# PEX14 – Peroxisomal membrane protein PEX14, Bos taurus

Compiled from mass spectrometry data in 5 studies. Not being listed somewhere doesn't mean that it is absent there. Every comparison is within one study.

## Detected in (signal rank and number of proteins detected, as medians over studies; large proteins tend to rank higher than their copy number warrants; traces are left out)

  testis | no. 1300 of 4400 (1 study)
  blastocyst | no. 1100 of 2000 (1 study)
  granulosa cells | no. 1800 of 4100 (1 study)
  arcuate nucleus | no. 2200 of 4300 (1 study)
  kidney | no. 2600 of 5200 (1 study)